**RICTOR (Rapamycin-insensitive companion of mTOR) in Homo sapiens [Q6R327] (entries 1 to 246 of 492)**

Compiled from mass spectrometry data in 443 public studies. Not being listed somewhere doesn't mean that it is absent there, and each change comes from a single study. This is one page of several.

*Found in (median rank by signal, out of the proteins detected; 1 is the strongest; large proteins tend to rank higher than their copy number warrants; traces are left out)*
• blood	rank 160 of 580 (1 study)
• head and neck squamous cell carcinoma tumor	rank 800 of 9200 (1 study)
• IMR-32 cells	rank 580 of 3200 (1 study)
• colon cancer cells	rank 900 of 6100 (1 study)
• cervical squamous cell carcinoma cells	rank 930 of 6300 (1 study)
• D283 Med cells	rank 1300 of 9600 (1 study)
• VCaP cells	rank 1300 of 7100 (1 study)
• NBL-S cells	rank 960 of 3900 (1 study)
• giant cell tumor of bone cells	rank 1300 of 7000 (1 study)
• LM2 cells	rank 1400 of 7400 (1 study)
• fibroblasts (Homo sapiens with Murine respirovirus)	rank 1400 of 7300 (1 study)
• NLF cells	rank 1000 of 3600 (1 study)
• skull bone marrow	rank 1200 of 4300 (1 study)
• cultured breast cell line	rank 1600 of 6900 (1 study)
• JJN-3 cells	rank 1800 of 8400 (1 study)
• BxPC-3 cells	rank 1100 of 3400 (2 studies)
• osteoblasts	rank 1700 of 7100 (1 study)
• THP-1 macrophages (Homo sapiens with Vaccinia virus)	rank 1800 of 7200 (1 study)
• mesangial cells	rank 1800 of 6800 (1 study)
• bone marrow mesenchymal stem cells	rank 1800 of 7100 (1 study)
• OKF6/TERT1 cells	rank 1400 of 4100 (1 study)
• ARPE-19 cells	rank 2000 of 8300 (1 study)
• SNU-423 cells	rank 1800 of 6600 (1 study)
• BT-20 cells	rank 2000 of 8100 (1 study)
• osteosarcoma cells	rank 1900 of 7100 (1 study)
• kidney tubular epithelial cells	rank 2200 of 9200 (1 study)
• granulosa cells	rank 1500 of 4600 (1 study)
• A-498 cells	rank 2000 of 7400 (1 study)
• NCI-H929 cells	rank 2300 of 8500 (1 study)
• HPAC cells	rank 1900 of 6100 (1 study)
• U-87 MG cells	rank 2100 of 7400 (3 studies, 1600 to 5400)
• heart left ventricle	rank 1900 of 5300 (2 studies, 800 to 2900)
• OECM-1 cells	rank 2200 of 6700 (1 study)
• A549-hACE2 cells (Homo sapiens with Severe acute respiratory syndrome coronavirus 2)	rank 2200 of 6700 (1 study)
• TIG-3 cells	rank 2200 of 6700 (1 study)
• placenta barrier model	rank 2300 of 7000 (1 study)
• decidua	rank 1200 of 1900 (1 study)
• HaCaT cells	rank 2600 of 8400 (3 studies, 2400 to 4900)
• gingival fibroblasts (Homo sapiens with Human alphaherpesvirus 1)	rank 2000 of 5200 (1 study)
• iPSC-derived microglia	rank 2300 of 6500 (1 study)
• KBM-7 cells	rank 2500 of 7500 (1 study)
• A549-hACE2 cells	rank 2300 of 6700 (1 study)
• sperm	rank 2000 of 5000 (1 study)
• NALM-6 cells	rank 2600 of 8100 (1 study)
• luminal progenitor cells	rank 2300 of 5800 (1 study)
• NCI-H292 cells	rank 2300 of 6000 (1 study)
• bronchial epithelial cells (Homo sapiens with Severe acute respiratory syndrome coronavirus 2)	rank 2200 of 5400 (1 study)
• SaOS-2 cells	rank 2200 of 5400 (2 studies, 2100 to 2300)
• THP-1 cells (Homo sapiens with Mycobacterium marinum)	rank 1700 of 3100 (1 study)
• iPSC-derived neuronal cells	rank 2700 of 7600 (1 study)
• hTERT RPE-1 cells	rank 2600 of 7100 (3 studies, 1200 to 3500)
• THP-1 cells (Homo sapiens with Semliki Forest virus)	rank 2200 of 4900 (1 study)
• HFFF2 cells	rank 2500 of 6700 (1 study)
• embryoid bodies	rank 3000 of 9500 (1 study)
• HFFF-TERT fibroblasts (Homo sapiens with Vaccinia virus)	rank 2600 of 6900 (2 studies, 1800 to 3400)
• pancreatic cancer cells	rank 2500 of 6300 (1 study)
• pancreatic islets	rank 2100 of 4700 (1 study)
• bronchial epithelial cells (Homo sapiens with Severe acute respiratory syndrome-related coronavirus)	rank 2300 of 5400 (1 study)
• 1321N1 cells	rank 3300 of 11000 (1 study)
• PSN1 cells	rank 3000 of 8900 (1 study)
• LS180 cells	rank 3300 of 11000 (1 study)
• HaCaT cells (Homo sapiens with Human alphaherpesvirus 1)	rank 2400 of 5800 (1 study)
• HFFF2 cells (Homo sapiens with Human betaherpesvirus 5)	rank 2600 of 6800 (1 study)
• HFFF-TERT fibroblasts	rank 2600 of 6900 (2 studies, 1900 to 3400)
• Huh7 cells (Homo sapiens with MERS coronavirus)	rank 2700 of 6900 (1 study)
• GAMG cells	rank 2700 of 7000 (2 studies, 2000 to 3500)
• OCI-AML3 cells	rank 2600 of 6000 (1 study)
• lung tumor	rank 2700 of 6800 (2 studies, 2100 to 3400)
• low-grade serous ovarian cancer cells	rank 1900 of 3400 (1 study)
• iPSC-derived cardiac cells	rank 2800 of 6800 (1 study)
• Panc 10.05 cells	rank 2500 of 5500 (1 study)
• skull	rank 2400 of 5100 (1 study)
• bronchial epithelial cells	rank 2500 of 5500 (1 study)
• A549 cells (Homo sapiens with Simian adenovirus Y25 with Severe acute respiratory syndrome coronavirus 2)	rank 2700 of 6400 (1 study)
• LX-2 cells	rank 2900 of 7300 (2 studies, 2100 to 3700)
• Huh7 cells (Homo sapiens with SARS coronavirus)	rank 2700 of 6500 (1 study)
• SUM159PT cells	rank 2700 of 6400 (3 studies, 2700 to 4000)
• A549 cells (Homo sapiens with Influenza A virus)	rank 3200 of 8600 (3 studies, 1500 to 4400)
• kidney tubulointerstitium	rank 2800 of 6800 (1 study)
• cultured cancer cells	rank 3200 of 8300 (1 study)
• KM12 cells	rank 2900 of 6700 (1 study)
• HFFF-TERT fibroblasts (Homo sapiens with Human betaherpesvirus 5)	rank 3100 of 7800 (1 study)
• KM12L4a cells	rank 2600 of 5600 (1 study)
• NT2-D1 cells	rank 2400 of 4800 (1 study)
• T-REx-293 cells	rank 3300 of 8900 (1 study)
• AsPC-1 cells	rank 2900 of 6700 (1 study)
• NCI-H1975 cells	rank 3200 of 7900 (1 study)
• hCMEC/D3 cells	rank 2600 of 5500 (2 studies, 1500 to 3800)
• lung	rank 3600 of 9800 (2 studies, 3400 to 3700)
• MEL202 R625G-DEG cells	rank 3200 of 7900 (1 study)
• RPE1 cells	rank 2600 of 5100 (2 studies, 1700 to 3500)
• induced neurons	rank 3200 of 7600 (3 studies, 1600 to 4200)
• CD4+CCR6+ T cells	rank 2600 of 5000 (1 study)
• OCI-Ly1 cells	rank 3300 of 7900 (1 study)
• iPSC-derived retinal pigment epithelium	rank 3200 of 7600 (1 study)
• KCNR cells	rank 3500 of 8700 (1 study)
• MDA-MB-231-LM2 cells	rank 2800 of 5600 (1 study)
• mesenchymal stem cells	rank 3100 of 6900 (2 studies, 2600 to 3600)
• platelets	rank 2100 of 3100 (1 study)
• SNU-C5 cells (Homo sapiens with Escherichia coli)	rank 3600 of 9100 (1 study)
• Hep3B2.1-7 cells	rank 3100 of 6600 (1 study)
• MDA-MB-231 cells	rank 3000 of 6400 (14 studies, middle half 2600 to 3400)
• HCCLM3 cells	rank 2900 of 5800 (1 study)
• keratinocytes	rank 2500 of 4300 (1 study)
• RC-K8 cells	rank 3400 of 7800 (1 study)
• UPMD2 cells	rank 2200 of 3200 (1 study)
• pelvis bone marrow	rank 2900 of 5500 (1 study)
• SKOV3-IP1 cells	rank 3100 of 6300 (1 study)
• A549-ACE2 cells (Homo sapiens with Severe acute respiratory syndrome-related coronavirus)	rank 2900 of 5700 (1 study)
• cancer cell lines	rank 3200 of 6600 (1 study)
• kidney	rank 3100 of 6400 (1 study)
• embryonic stem cells	rank 3700 of 9000 (3 studies, 2500 to 4300)
• CD34+ hematopoietic stem/progenitor cells	rank 3300 of 7000 (1 study)
• MDA-MB-468 cells	rank 3200 of 6700 (3 studies, 3200 to 3900)
• Ewing sarcoma cells	rank 3400 of 7300 (1 study)
• SNU-C5 cells	rank 3500 of 8000 (1 study)
• LM3 cells	rank 2900 of 5300 (1 study)
• renal proximal tubular epithelial cells (Homo sapiens with BK polyomavirus)	rank 3500 of 7500 (1 study)
• QBI-293 cells	rank 3300 of 7000 (1 study)
• MD55A3 cells	rank 3500 of 7700 (1 study)
• melanoma cells	rank 3500 of 7400 (1 study)
• A549 cells (Homo sapiens with Human adenovirus C serotype 5)	rank 3000 of 5600 (1 study)
• T24 cells	rank 3500 of 7700 (2 studies, 2400 to 4700)
• renal proximal tubular epithelial cells	rank 3500 of 7500 (1 study)
• MCF10A cells	rank 3500 of 7300 (4 studies, 2800 to 4500)
• HFFF-TERT fibroblasts (Homo sapiens with human cytomegalovirus)	rank 3100 of 5800 (1 study)
• THP-1 cells	rank 3100 of 5600 (4 studies, 1800 to 4500)
• urothelial cells	rank 3500 of 7500 (1 study)
• A549-ACE2 cells (Homo sapiens with Severe acute respiratory syndrome coronavirus 2)	rank 3200 of 6000 (2 studies, 3000 to 3400)
• iPSC-derived neural cells	rank 3700 of 8300 (1 study)
• A375 cells	rank 3200 of 6200 (9 studies, middle half 2600 to 3800)
• U2OS cells	rank 3600 of 7500 (8 studies, middle half 3100 to 3900)
• TEX cells	rank 3400 of 6800 (1 study)
• LS1034 cells	rank 3700 of 7900 (1 study)
• K029A cells	rank 3400 of 6600 (1 study)
• Caco-2 cells	rank 3200 of 6000 (4 studies, 260 to 4800)
• valve interstitial cells	rank 3600 of 7600 (1 study)
• urothelial cells (Homo sapiens with BK polyomavirus)	rank 3600 of 7500 (1 study)
• organotypic epidermis	rank 3400 of 6700 (1 study)
• 2-cell embryo	rank 3300 of 6100 (1 study)
• 293T cells (Homo sapiens with Severe acute respiratory syndrome coronavirus 2)	rank 3600 of 7600 (1 study)
• WM239A cells	rank 3600 of 7200 (1 study)
• BT-549 cells	rank 3500 of 7000 (3 studies, 3300 to 3600)
• RKO cells	rank 3500 of 7000 (5 studies, 2200 to 4500)
• Huh7 cells	rank 3700 of 7600 (7 studies, 2700 to 5100)
• A431 cells	rank 3800 of 7900 (1 study)
• KM12SM cells	rank 3500 of 6700 (1 study)
• cardiac endothelial cells	rank 3900 of 8400 (1 study)
• Huh7 cells (Homo sapiens with Severe acute respiratory syndrome coronavirus 2)	rank 3700 of 7600 (1 study)
• dermal fibroblasts	rank 3300 of 6100 (4 studies, 1600 to 5000)
• vertebra bone marrow	rank 3200 of 5400 (1 study)
• K562 cells	rank 3600 of 7100 (15 studies, middle half 2300 to 4300)
• retinal pigment epithelium	rank 3600 of 7100 (1 study)
• ovarian clear cell carcinoma cells	rank 3400 of 6100 (1 study)
• HCT116 cells	rank 3600 of 7100 (10 studies, middle half 3300 to 4200)
• EBC-1 cells	rank 3600 of 7100 (1 study)
• OV81.2 cells	rank 3700 of 7200 (1 study)
• Calu-3 cells (Homo sapiens with Severe acute respiratory syndrome coronavirus 2)	rank 3800 of 7400 (2 studies, 2400 to 5100)
• lung endothelial cells	rank 4000 of 8500 (1 study)
• SK-MEL-147 cells	rank 3900 of 8000 (1 study)
• HUVEC-CS cells	rank 3400 of 5900 (1 study)
• KM12C cells	rank 3600 of 6800 (1 study)
• liver endothelial cells	rank 4000 of 8400 (1 study)
• 293T cells	rank 3800 of 7600 (1 study)
• BJ-5ta cells	rank 3600 of 6400 (1 study)
• cardiac organoids	rank 3600 of 6600 (1 study)
• A549-ACE2 cells	rank 3400 of 6000 (2 studies, 3400 to 3500)
• MM.1S cells	rank 3700 of 7000 (3 studies, 2200 to 4100)
• kidney endothelial cells	rank 4100 of 8500 (1 study)
• A549 cells	rank 3800 of 7100 (20 studies, middle half 2900 to 4500)
• blood outgrowth endothelial cells	rank 4100 of 8300 (1 study)
• lentoid bodies	rank 4200 of 8700 (1 study)
• endothelial cells	rank 2900 of 4300 (1 study)
• fibroblasts (Homo sapiens with human cytomegalovirus)	rank 3600 of 6600 (1 study)
• induced pluripotent stem cells	rank 4000 of 7800 (10 studies, middle half 3000 to 4600)
• OVCAR-3 cells	rank 4200 of 8700 (2 studies, 3700 to 4700)
• T-ALL cells	rank 3900 of 7500 (1 study)
• RPMI 8226 cells	rank 3200 of 4900 (1 study)
• SH-SY5Y cells	rank 4200 of 8600 (8 studies, middle half 3900 to 4800)
• SW1990 cells	rank 3800 of 7000 (1 study)
• MCF-7 cells	rank 4000 of 7600 (11 studies, middle half 3100 to 4600)
• SK-BR-3 cells	rank 3400 of 5700 (2 studies, 3300 to 3500)
• HUVEC	rank 4300 of 8900 (2 studies, 3800 to 4800)
• pancreatic tumor	rank 4100 of 8200 (2 studies, 3500 to 4800)
• peripheral blood mononuclear cells	rank 3600 of 6300 (1 study)
• brain endothelial cells	rank 4200 of 8500 (1 study)
• interventricular septum	rank 3400 of 5400 (1 study)
• HepG2 cells	rank 4100 of 8200 (7 studies, 1800 to 5200)
• T47D cells	rank 3600 of 6200 (2 studies, 3400 to 3800)
• synovial fibroblasts	rank 3600 of 6000 (1 study)
• colorectal cancer organoids	rank 3700 of 6300 (2 studies, 3500 to 3900)
• intestinal epithelial cell monolayers	rank 3400 of 5500 (1 study)
• aortic endothelial cells	rank 4300 of 8600 (1 study)
• DLD-1 cells	rank 4400 of 8900 (3 studies, 3800 to 5600)
• NCI-H2030 cells	rank 4200 of 7900 (1 study)
• SW620 cells	rank 4000 of 7300 (2 studies, 3400 to 4700)
• esophagus	rank 3700 of 6000 (1 study)
• Hs 578T cells	rank 3500 of 5600 (2 studies, 3400 to 3700)
• UM-UC-3 cells	rank 3400 of 5200 (1 study)
• SK-MEL-28 cells	rank 4900 of 11000 (1 study)
• 1BR3-hTERT cells	rank 4100 of 7400 (1 study)
• OVCAR-8 cells	rank 3800 of 6300 (2 studies, 3400 to 4200)
• MCF7 and T47D cells	rank 4100 of 7400 (1 study)
• Merkel cell carcinoma xenograft tumor (Homo sapiens with Mus musculus)	rank 4900 of 11000 (1 study)
• HEK293T cells (Homo sapiens with Severe acute respiratory syndrome coronavirus 2)	rank 3400 of 5200 (1 study)
• VL-17A cells	rank 3700 of 6100 (1 study)
• lymphoma cell lines	rank 4600 of 9100 (1 study)
• SET-2 cells	rank 3700 of 5900 (1 study)
• BT-474 cells	rank 4200 of 7700 (2 studies, 3000 to 5400)
• pelvis	rank 3500 of 5400 (1 study)
• SCaBER cells	rank 3500 of 5400 (1 study)
• KURAMOCHI cells	rank 3400 of 5100 (1 study)
• MAST109 cells	rank 4500 of 8700 (1 study)
• SK-OV-3 cells	rank 3400 of 4800 (1 study)
• skin	rank 3600 of 5400 (1 study)
• liver sinusoidal endothelial cells	rank 4000 of 6800 (1 study)
• germinal vesicle oocytes	rank 3800 of 6000 (1 study)
• glioblastoma cells	rank 4500 of 8700 (2 studies, 3700 to 5300)
• A549 cells (Homo sapiens with Influenza B virus)	rank 3600 of 5300 (1 study)
• LPS141 cells	rank 4000 of 6600 (1 study)
• AML cells	rank 3800 of 6200 (2 studies, 3200 to 4500)
• MFM223 and MDA-MB-231 cells	rank 4100 of 6900 (1 study)
• Mast97 cells	rank 4600 of 8700 (1 study)
• PANC-1 cells	rank 4500 of 8400 (3 studies, 2800 to 5700)
• Jurkat cells	rank 4200 of 7500 (7 studies, 1700 to 5500)
• 22Rv1 cells	rank 4000 of 6700 (3 studies, 2500 to 4700)
• U937 cells	rank 4100 of 6800 (2 studies, 3700 to 4500)
• synovial membrane	rank 4100 of 7000 (1 study)
• Ishikawa cells	rank 4100 of 6800 (1 study)
• BLM cells	rank 4400 of 7700 (1 study)
• breast tumor	rank 4100 of 6700 (1 study)
• SEM cells	rank 4500 of 8100 (1 study)
• DAOY cells	rank 4200 of 7000 (1 study)
• HL-60 cells	rank 3900 of 5900 (1 study)
• iPSC-derived myoblasts	rank 3800 of 5700 (1 study)
• HT-29 cells	rank 4600 of 8300 (4 studies, 2900 to 5000)
• MIA PaCa-2 cells	rank 4000 of 6100 (1 study)
• pleura	rank 3800 of 5500 (1 study)
• cancer-associated fibroblasts	rank 4100 of 6700 (2 studies, 3600 to 4700)
• DU145 cells	rank 3900 of 6000 (1 study)
• fibroblasts	rank 4300 of 7300 (3 studies, 1400 to 4500)
• HEK293T cells	rank 4400 of 7600 (13 studies, middle half 3400 to 4800)
• PC-3 cells	rank 4400 of 7500 (5 studies, 2100 to 4700)
• iPSC-derived astrocytes (Homo sapiens with JC polyomavirus)	rank 4500 of 7600 (1 study)
• OV231 cells	rank 4400 of 7200 (1 study)
• induced hepatocytes	rank 4000 of 5900 (1 study)